**Morc4 – MORC family CW-type zinc finger 4 in Rattus norvegicus**

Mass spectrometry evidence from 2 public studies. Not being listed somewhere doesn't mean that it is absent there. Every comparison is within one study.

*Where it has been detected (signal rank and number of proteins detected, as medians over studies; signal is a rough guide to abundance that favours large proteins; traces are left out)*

  frontal cortex | #4600 of 6700 (1 study)
  INS-1E cells | #6800 of 10000 (1 study)

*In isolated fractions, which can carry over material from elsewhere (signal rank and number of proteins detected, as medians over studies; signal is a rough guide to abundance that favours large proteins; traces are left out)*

  INS-1E cells, nucleus | #2600 of 9300 (1 study)

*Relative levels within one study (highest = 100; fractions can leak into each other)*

  fractions of INS-1E cells: nucleus 100, membranes 14, whole 11

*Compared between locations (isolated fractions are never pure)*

  nucleus vs total lysate, in Rattus norvegicus INS-1E cells: 8.3-fold higher (n=3)